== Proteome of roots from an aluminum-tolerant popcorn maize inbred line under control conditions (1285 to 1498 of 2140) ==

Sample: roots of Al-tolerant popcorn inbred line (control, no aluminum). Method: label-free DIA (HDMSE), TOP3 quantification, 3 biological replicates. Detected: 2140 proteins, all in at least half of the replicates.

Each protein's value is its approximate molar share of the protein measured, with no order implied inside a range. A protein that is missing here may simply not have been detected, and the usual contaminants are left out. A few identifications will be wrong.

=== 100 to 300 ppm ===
• Aldedh domain-containing protein (A0A1X7YF02)
• Aldehyde dehydrogenase (A0A1X7YF20)
• Beta-amylase (BMY1) [P55005]
• Dolabradiene monooxygenase (CYP71Z16) [A0A1D6GQ67]
• Hemoglobin 2 (Hb2) [Q3S3T0]
• NADH dehydrogenase2 (LOC100127013) [B4G1P2]
• Superoxide dismutase (LOC100136885) [B1PEY4]
• Putative beta-D-xylosidase 7 (LOC100191418) [B4F8R5]
• T-complex protein 1 subunit delta (LOC100191456) [B4F8V9]
• Mannose-1-phosphate guanylyltransferase 1 (LOC100191571) [B4FQP6]
• 60S ribosomal protein L6 (LOC100191612) [B4F9G6]
• ATP synthase delta chain (LOC100191627) [B4F9I5]
• Dolichyl-diphosphooligosaccharide--protein glycosyltransferase 48 kDa subunit (LOC100191802) [B4FA76]
• Histidinol-phosphate aminotransferase 2 chloroplastic (LOC100191987) [B4FAW7]
• Peroxisomal (S)-2-hydroxy-acid oxidase GLO4 (LOC100193070) [A0A1D6F1P8]
• Pyruvate kinase (LOC100193244) [B4FEC3]
• ATP-dependent RNA helicase DBP5 (LOC100193503) [B6SLS0]
• Eukaryotic translation initiation factor 2 subunit alpha (LOC100193869) [K7WEB1]
• Alpha/beta-Hydrolases superfamily protein (LOC100194227) [A0A1D6FQM1]
• 40S ribosomal protein S15 (LOC100216869) [B6SII7]
• Peroxidase (LOC100217011) [B4FBH0]
• Isocitrate dehydrogenase (LOC100217128) [B4FLJ3]
• Dihydrolipoamide acetyltransferase component of pyruvate dehydrogenase complex (LOC100272519) [A0A1D6KPB2]
• IAA-amino acid hydrolase ILR1 (LOC100272708) [B4FQ26]
• Lung seven transmembrane receptor family protein (LOC100272830) [B4FA55]
• Germin-like protein (LOC100272932) [B4FRS8]
• 14-3-3-like protein (LOC100273134) [K7U5A5]
• Fatty acid biosynthesis1 (LOC100273168) [B4FTC8]
• Farnesyl diphosphate synthase3 (LOC100273420) [B4FVE3]
• SOUL heme-binding family protein (LOC100273729) [A0A096RG04]
• 26S protease regulatory subunit S10B homolog B (LOC100273945) [A0A1D6P390]
• Early nodulin-like protein 16 (LOC100274039) [B4FYQ7]
• IAA-amino acid hydrolase ILR1-like 4 (LOC100274316) [B4F861]
• Ribulose-phosphate 3-epimerase (LOC100274365) [B4FRQ1]
• Histidine--tRNA ligase cytoplasmic (LOC100279212) [A0A1D6LIU0]
• Citrate synthase (LOC100279573) [B7ZWY9]
• Carboxypeptidase (LOC100280301) [B8A324]
• 3-oxoacyl-[acyl-carrier-protein] synthase III chloroplastic (LOC100280714) [B6SKS5]
• Purple acid phosphatase (LOC100281588) [B4FR72]
• Cysteine proteinases superfamily protein (LOC100281886) [B4FS65]
• Hydrolase, carbon-nitrogen family (LOC100282130) [B6TKZ3]
• Cysteine desulfurase mitochondrial (LOC100282194) [B4FLP7]
• 26S proteasome non-ATPase regulatory subunit 8 (LOC100282470) [B4FR70]
• Protein SRG1 (LOC100282835) [B4FMR9]
• Glycosyltransferase (LOC100282905) [A0A1D6MAF6]
• Spermidine synthase 1 (LOC100282933) [B6TCZ1]
• Protein binding protein (LOC100282962) [B6TDA2]
• 1-aminocyclopropane-1-carboxylate oxidase 1 (LOC100283053) [C0PEP2]
• GroES-like zinc-binding alcohol dehydrogenase family protein (LOC100283093) [B6TEK2]
• Ras-related protein RABA4a (LOC100283230) [B6TG03]
• Nucleoside diphosphate kinase (LOC100283650) [C0PBY7]
• Erwinia induced protein 1 (LOC100283804) [A0A1D6LUX5]
• Thioredoxin reductase (LOC100284045) [B4FMX6]
• ARM repeat superfamily protein (LOC100284266) [B6TRV8]
• F-box protein PP2-B10 (LOC100284620) [A0A1D6HP31]
• Histidinol dehydrogenase, chloroplastic (LOC100284964) [B8A2L1]
• Pectinesterase 31 (LOC100284984) [B6TZE6]
• SelT-like protein (LOC100285126) [B6U144]
• Peroxidase (LOC100285894) [C0P4S1]
• Nucleoside diphosphate kinase (LOC100381602) [C0HHC4]
• Prolyl oligopeptidase family protein (LOC100381646) [A0A1D6H4R4]
• Importin subunit beta-1 (LOC100381984) [A0A1D6MWV7]
• Molybdopterin molybdenumtransferase (LOC100382050) [C0P3Y1]
• Plasma membrane ATPase (LOC100383137) [K7UUB3]
• TIM-barrel signal transduction protein isoform 2 (LOC100383424) [C0PFX5]
• Protein EXORDIUM (LOC100383991) [A0A1D6LVH7]
• Cytochrome c1 1 heme protein mitochondrial (LOC100384742) [C4J0P7]
• Carbohydrate-binding-like fold (LOC100384763) [K7VC25]
• Imidazole glycerol phosphate synthase hisHF (LOC100501537) [C4J411]
• HXXXD-type acyl-transferase family protein (LOC103629360) [A0A1D6LJ32]
• CASP-like protein (LOC103632243) [A0A1D6HXK3]
• Pantothenate kinase 2 (LOC103633092) [A0A1D6I9S9]
• Serine/threonine-protein phosphatase (LOC103634267) [A0A1D6JXL4]
• Nardilysin-like (LOC103639163) [A0A1D6PAV7]
• Adenylyl cyclase-associated protein (LOC103643936) [A0A1D6L2Q2]
• AAA-ATPase ASD mitochondrial (LOC103644195) [A0A1D6L840]
• Cytochrome P450 71A26 (LOC103647611) [A0A1D6ETQ1]
• Protein YLS9 (LOC103650969) [A0A1D6N6J4]
• Benzoxazinone synthesis5 (LOC103652726) [Q8VYA8]
• Uncharacterized conserved protein UCP015417 vWA (LOC103654870) [K7UF81]
• Mitochondrial import receptor subunit TOM40-1 (LOC110120361) [K7VNQ7]
• Glutathione S-transferase GST 24 (LOC541837) [Q9FQB5]
• Glutathione S-transferase GSTU6 (LOC541850) [B6T033]
• GTP-binding protein SAR1A (LOC542172) [B4FPT6]
• Glutathione S-transferase GSTU6 (LOC542631) [B6TL20]
• Glutathione transferase5 (LOC542734) [A0A1D6L6U6]
• Pyruvate decarboxylase 1 (PDC1) [P28516]
• Protein disulfide isomerase (PDIL2-1) [Q5EUD7]
• Aquaporin PIP1-3/PIP1-4 (PIP1-3) [Q9AQU5]
• Pyruvate, phosphate dikinase 2 (PPDK2) [Q42368]
• Tubulin alpha-3 chain (TUBA3) [P22275]
• K(+) efflux antiporter 2 chloroplastic (ZEAMMB73_Zm00001d001788) [A0A1D6DST5]
• Dolichyl-diphosphooligosaccharide--protein glycosyltransferase subunit STT3B (ZEAMMB73_Zm00001d001846) [A0A1D6DTH3]
• 26S proteasome non-ATPase regulatory subunit 7 homolog A (ZEAMMB73_Zm00001d001966) [A0A1D6DUX3]
• Lipoxygenase (ZEAMMB73_Zm00001d002000) [A0A1D6DVH6]
• Putative cinnamyl alcohol dehydrogenase 1 (ZEAMMB73_Zm00001d002250) [A0A1D6DYM1]
• Amine oxidase (ZEAMMB73_Zm00001d003309) [A0A1D6E8H3]
• Double Clp-N motif-containing P-loop nucleoside triphosphate hydrolase superfamily protein (ZEAMMB73_Zm00001d003894) [A0A1D6EC48]
• Purple acid phosphatase (ZEAMMB73_Zm00001d004075) [A0A1D6EDB4]
• Lactoylglutathione lyase (ZEAMMB73_Zm00001d004123) [A0A1D6EDJ9]
• Rhomboid-like protein 19 (ZEAMMB73_Zm00001d004543) [A0A1D6EFZ8]
• Aconitate hydratase (ZEAMMB73_Zm00001d004564) [A0A1D6EGB8]
• Protein transport protein Sec24-like CEF (ZEAMMB73_Zm00001d004667) [A0A1D6EGW1]
• Protein TPLATE (ZEAMMB73_Zm00001d004784) [A0A1D6EHH9]
• Acyl-CoA synthetase long-chain family member 3 (ZEAMMB73_Zm00001d005019) [A0A1D6EIS5]
• Thiol protease aleurain (ZEAMMB73_Zm00001d005828) [A0A1D6ER43]
• Peroxidase (ZEAMMB73_Zm00001d006936) [A0A1D6F264]
• Protein transport protein SEC31 homolog B (ZEAMMB73_Zm00001d007075) [A0A1D6F2V9]
• Alpha-L-arabinofuranosidase 1 (ZEAMMB73_Zm00001d007195) [A0A1D6F4N1]
• 26S proteasome regulatory subunit 4 homolog A (ZEAMMB73_Zm00001d007215) [A0A1D6F4V7]
• 14-3-3-like protein (ZEAMMB73_Zm00001d007446) [A0A1D6F6I5]
• Actin-7 (ZEAMMB73_Zm00001d007792) [A0A1D6F8W3]
• Importin subunit alpha (ZEAMMB73_Zm00001d008345) [A0A1D6FC43]
• ABC transporter C family member 4 (ZEAMMB73_Zm00001d009243) [A0A1D6FIC0]
• Tubulin gamma-2 chain (ZEAMMB73_Zm00001d009738) [A0A1D6FLE9]
• Eukaryotic translation initiation factor 2 (eIF-2) family protein (ZEAMMB73_Zm00001d009749) [A0A1D6FLL0]
• Guanosine nucleotide diphosphate dissociation inhibitor (ZEAMMB73_Zm00001d010251) [A0A1D6FQ35]
• Peroxidase (ZEAMMB73_Zm00001d010925) [A0A1D6FUY7]
• Carbamoyl-phosphate synthase large chain chloroplastic (ZEAMMB73_Zm00001d011192) [A0A1D6FXP9]
• Beta-adaptin-like protein (ZEAMMB73_Zm00001d011411) [A0A1D6FZV8]
• Laccase (ZEAMMB73_Zm00001d012477) [A0A1D6G901]
• Aldehyde oxidase2 (ZEAMMB73_Zm00001d013098) [A0A1D6GFW2]
• Threonine--tRNA ligase mitochondrial 1 (ZEAMMB73_Zm00001d013607) [A0A1D6GKX9]
• Phosphate transporter protein1 (ZEAMMB73_Zm00001d014116) [A0A1D6GQ25]
• GDSL esterase/lipase (ZEAMMB73_Zm00001d014820) [A0A1D6GWL6]
• Carboxypeptidase (ZEAMMB73_Zm00001d014983) [B8A0Q3]
• RuvB-like helicase (ZEAMMB73_Zm00001d015120) [A0A1D6GZE9]
• Leucine-rich repeat/extensin 2 (ZEAMMB73_Zm00001d015213) [A0A1D6H070]
• Coatomer subunit beta'-3 (ZEAMMB73_Zm00001d016402) [A0A1D6H7E5]
• Gamma carbonic anhydrase-like 2 mitochondrial (ZEAMMB73_Zm00001d016566) [A0A1D6H8X3]
• Protease Do-like 7 (ZEAMMB73_Zm00001d017818) [A0A1D6HI27]
• Aspartyl protease AED1 (ZEAMMB73_Zm00001d017869) [A0A1D6HIK3]
• Presequence protease 2 chloroplastic/mitochondrial (ZEAMMB73_Zm00001d018145) [A0A1D6HL34]
• Homoserine kinase (ZEAMMB73_Zm00001d018555) [B4FKF4]
• Pyridoxal 5'-phosphate synthase-like subunit PDX1.2 (ZEAMMB73_Zm00001d018633) [B4FRZ2]
• Pyruvate decarboxylase 2 (ZEAMMB73_Zm00001d019176) [A0A1D6HW14]
• Auxin transport protein BIG (ZEAMMB73_Zm00001d019881) [A0A1D6I0N4]
• Coatomer subunit zeta-2 (ZEAMMB73_Zm00001d020783) [C0P2M7]
• NADH dehydrogenase [ubiquinone] flavoprotein 1, mitochondrial (ZEAMMB73_Zm00001d022341) [B4FQ98]
• LON protease2 (ZEAMMB73_Zm00001d022560) [A0A1D6IP27]
• HXXXD-type acyl-transferase family protein (ZEAMMB73_Zm00001d023216) [A0A1D6IQ15]
• Delta(12)-fatty-acid desaturase (ZEAMMB73_Zm00001d023769) [A0A1D6IVG7]
• 3-isopropylmalate dehydratase large subunit (ZEAMMB73_Zm00001d024869) [A0A1D6J2H2]
• 60S ribosomal protein L6 (ZEAMMB73_Zm00001d025591) [A0A1D6J813]
• 3-oxoacyl-synthase III, mRNA (ZEAMMB73_Zm00001d026429) [A0A1D6JFM4]
• Actin-related protein 4 (ZEAMMB73_Zm00001d027326) [A0A1D6JKV2]
• Cell division control protein 48 homolog D (ZEAMMB73_Zm00001d027707) [A0A1D6JNX2]
• Coatomer subunit gamma (ZEAMMB73_Zm00001d028332) [A0A1D6JV44]
• Phosphoenolpyruvate carboxykinase1 (ZEAMMB73_Zm00001d028471) [A0A1D6JWH4]
• Oxysterol-binding protein-related protein 3B (ZEAMMB73_Zm00001d028606) [A0A1D6JY03]
• Cysteine-rich repeat secretory protein 55 (ZEAMMB73_Zm00001d028651) [B4FUR2]
• Actin-11 (ZEAMMB73_Zm00001d028882) [A0A1D6K0A2]
• Nuclear cap-binding protein subunit 1 (ZEAMMB73_Zm00001d029133) [A0A1D6K2X2]
• Beta-adaptin-like protein (ZEAMMB73_Zm00001d029196) [A0A1D6K3D9]
• Cystathionine gamma-synthase 1 chloroplastic (ZEAMMB73_Zm00001d029324) [A0A1D6K486]
• Xanthine dehydrogenase 1 (ZEAMMB73_Zm00001d029626) [A0A1D6K6C5]
• 26S proteasome non-ATPase regulatory subunit 13 homolog A (ZEAMMB73_Zm00001d030126) [A0A1D6KA56]
• Diaminopimelate epimerase chloroplastic (ZEAMMB73_Zm00001d030677) [A0A1D6KDX1]
• Alpha/beta-Hydrolases superfamily protein (ZEAMMB73_Zm00001d031066) [A0A1D6KGA2]
• COP9 signalosome complex subunit 6a (ZEAMMB73_Zm00001d031323) [A0A1D6KI84]
• Patatin (ZEAMMB73_Zm00001d031815) [A0A1D6KLD7]
• Cytochrome P450 CYP84A33v1 (ZEAMMB73_Zm00001d032468) [A0A1D6KR21]
• Hydroxycinnamoyltransferase13 (ZEAMMB73_Zm00001d032527) [A0A1D6KRC5]
• Threonine--tRNA ligase mitochondrial 1 (ZEAMMB73_Zm00001d032667) [A0A1D6KSQ9]
• 4-coumarate--CoA ligase-like 7 (ZEAMMB73_Zm00001d033055) [A0A1D6KW35]
• Lysine--tRNA ligase (ZEAMMB73_Zm00001d033108) [A0A1D6KWC7]
• Transducin/WD40 repeat-like superfamily protein (ZEAMMB73_Zm00001d033368) [A0A1D6KYB4]
• Diphosphomevalonate decarboxylase MVD2 (ZEAMMB73_Zm00001d033945) [A0A1R3MKC9]
• Protein STRICTOSIDINE SYNTHASE-LIKE 3 (ZEAMMB73_Zm00001d034032) [A0A1D6L4P1]
• 60S ribosomal protein L13a-1 (ZEAMMB73_Zm00001d034059) [A0A1D6L550]
• Aldehyde oxidase3 (ZEAMMB73_Zm00001d034385) [A0A1D6L720]
• Actin-7 (ZEAMMB73_Zm00001d034421) [A0A1R3MNR4]
• Chalcone-flavonone isomerase family protein (ZEAMMB73_Zm00001d034635) [A0A1D6L9Q4]
• Ferredoxin (ZEAMMB73_Zm00001d034760) [B6STH7]
• Nicotinate phosphoribosyltransferase (ZEAMMB73_Zm00001d034777) [A0A1D6LBA2]
• Aldo/keto reductase AKR1 (ZEAMMB73_Zm00001d036024) [A0A1D6LKC6]
• GOLD domain-containing protein (ZEAMMB73_Zm00001d037808) [A0A1D6M0K6]
• Peptidase A1 domain-containing protein (ZEAMMB73_Zm00001d038151) [A0A1D6M3X4]
• Phosphoribosylamine--glycine ligase chloroplastic (ZEAMMB73_Zm00001d038859) [A0A1D6MBD7]
• Short-chain dehydrogenase/reductase SDRA (ZEAMMB73_Zm00001d038897) [A0A1D6MBR6]
• Eukaryotic initiation factor3 (ZEAMMB73_Zm00001d039518) [A0A1D6MHW1]
• Double Clp-N motif-containing P-loop nucleoside triphosphate hydrolase superfamily protein (ZEAMMB73_Zm00001d039640) [A0A1D6MJX7]
• Helicase protein MOM1 (ZEAMMB73_Zm00001d039940) [A0A1D6MLW3]
• Ataxia-telangiectasia mutated (ZEAMMB73_Zm00001d040166) [A0A1D6MNL7]
• Importin subunit beta-1 (ZEAMMB73_Zm00001d041556) [A0A1D6MWV6]
• CTP synthase (ZEAMMB73_Zm00001d041620) [A0A1D6MXD5]
• Pinoresinol reductase 2 (ZEAMMB73_Zm00001d041746) [A0A1D6MXY7]
• Glycosyltransferase (ZEAMMB73_Zm00001d043752) [C0HFA0]
• Carbonic anhydrase (ZEAMMB73_Zm00001d044095) [B4G262]
• Acyl-coenzyme A oxidase (ZEAMMB73_Zm00001d045251) [A0A1D6NUT1]
• ACS-like protein (ZEAMMB73_Zm00001d045295) [A0A1D6NV39]
• Putative RAN GTPase activating family protein (ZEAMMB73_Zm00001d046105) [A0A1D6P0W5]
• Transducin/WD40 repeat-like superfamily protein (ZEAMMB73_Zm00001d046445) [A0A1D6P2Q4]
• Serine/threonine-protein phosphatase 2A 65 kDa regulatory subunit A beta isoform (ZEAMMB73_Zm00001d046506) [A0A1D6P323]
• Tryptophan synthase beta type 2 (ZEAMMB73_Zm00001d046676) [A0A1D6P4E8]
• Pyruvate kinase (ZEAMMB73_Zm00001d047054) [K7VGL4]
• 5-pentadecatrienyl resorcinol O-methyltransferase (ZEAMMB73_Zm00001d047192) [K7WCJ0]
• Nucleolar protein NOP56-like protein (ZEAMMB73_Zm00001d047472) [A0A1D6PA97]
• Putative pyridoxal phosphate (PLP)-dependent transferase family protein (ZEAMMB73_Zm00001d047695) [A0A1D6PCG3]
• ADP-ribosylation factor 2 (ZEAMMB73_Zm00001d047778) [A0A1D6PDD6]
• 40S ribosomal protein S23-2 (ZEAMMB73_Zm00001d048114) [A0A1D6PHK8]
• [Pyruvate dehydrogenase (Acetyl-transferring)] kinase mitochondrial (ZEAMMB73_Zm00001d048145) [A0A1D6PI18]
• Brown midrib4 (ZEAMMB73_Zm00001d048514) [A0A1D6PLH0]
• ARM repeat superfamily protein (ZEAMMB73_Zm00001d048628) [A0A1D6PN47]
• Acyl-coenzyme A oxidase (ZEAMMB73_Zm00001d048890) [A0A1D6PR01]
• Putative sucrose-phosphate synthase family protein isoform 1 (ZEAMMB73_Zm00001d050125) [K7TVD9]
• Methylcrotonoyl-CoA carboxylase beta chain mitochondrial (ZEAMMB73_Zm00001d050336) [A0A1D6Q167]
• RAN GTPase-activating protein 2 (ZEAMMB73_Zm00001d051112) [A0A1D6Q540]
• Phenylalanine ammonia-lyase (ZEAMMB73_Zm00001d051163) [A0A1D6Q5B5]
• Sucrose cleavage protein-like protein (ZEAMMB73_Zm00001d051650) [K7U3S1]
• Protein BTR1 (ZEAMMB73_Zm00001d051881) [A0A1D6QAM4]
• ARM repeat superfamily protein (ZEAMMB73_Zm00001d053003) [A0A1D6QLF5]
• L-ascorbate peroxidase 3 peroxisomal (ZEAMMB73_Zm00001d053223) [A0A1D6QMU5]
• Uncharacterized protein (ZEAMMB73_Zm00001d053308) [A0A1D6QNT6]